**Si:dkey-96g2.1 (si:dkey-96g2.1) in Danio rerio**

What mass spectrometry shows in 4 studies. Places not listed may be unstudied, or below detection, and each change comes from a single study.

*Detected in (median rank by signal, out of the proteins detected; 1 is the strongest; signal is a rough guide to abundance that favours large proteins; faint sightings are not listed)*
sperm  no. 2100 of 4700 (1 study)
eye  no. 1800 of 2700 (1 study)
atrium  no. 3000 of 5300 (1 study)
ventricle  no. 3500 of 5000 (1 study)
liver  no. 3600 of 5200 (1 study)